# TCAP – Telethonin, Homo sapiens [O15273]

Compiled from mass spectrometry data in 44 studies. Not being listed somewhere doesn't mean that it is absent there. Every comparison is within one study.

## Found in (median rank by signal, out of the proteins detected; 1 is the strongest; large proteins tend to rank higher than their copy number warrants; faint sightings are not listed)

  skeletal muscle fibers — #190 of 2200 (7 studies, 84 to 950)
  heart — #280 of 4200 (3 studies, 170 to 1200)
  interventricular septum — #340 of 5400 (1 study)
  left ventricle — #340 of 5000 (5 studies, 140 to 770)
  myocardium — #280 of 2800 (1 study)
  left ventricle myocardium — #230 of 1800 (2 studies, 79 to 370)
  skeletal muscle — #240 of 2000 (16 studies, middle half 160 to 330)
  heart left ventricle — #420 of 3100 (5 studies, 170 to 1100)
  type 2 skeletal muscle fibers — #350 of 1900 (1 study)
  right atrial appendage — #540 of 3900 (1 study)
  soleus muscle — #670 of 4700 (2 studies, 280 to 1100)
  left atrial appendage — #480 of 2200 (1 study)
  type 1 skeletal muscle fibers — #570 of 1900 (1 study)
  left atrium — #950 of 5300 (1 study)
  right atrium — #1300 of 5200 (2 studies, 1100 to 1500)
  cardiac organoids — #3500 of 6600 (1 study)